## Chaetomium thermophilum CTHT_0024120 – Putative GTP-binding protein

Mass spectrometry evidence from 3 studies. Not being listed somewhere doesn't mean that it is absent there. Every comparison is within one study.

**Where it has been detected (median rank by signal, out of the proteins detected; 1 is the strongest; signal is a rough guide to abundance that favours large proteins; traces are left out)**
- cultured cells [no. 1700 of 5000 (1 study)]
- mycelium [no. 2100 of 3700 (1 study)]

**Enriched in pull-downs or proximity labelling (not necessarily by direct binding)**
- SND3-TwinStrep/CCDC47-FLAG pull-down vs wild-type control pull-down, both in the ribosome-pellet fraction [ribosome-pellet fraction of anti-FLAG pull-downs from Chaetomium thermophilum membranes]: 3.8× (n=4)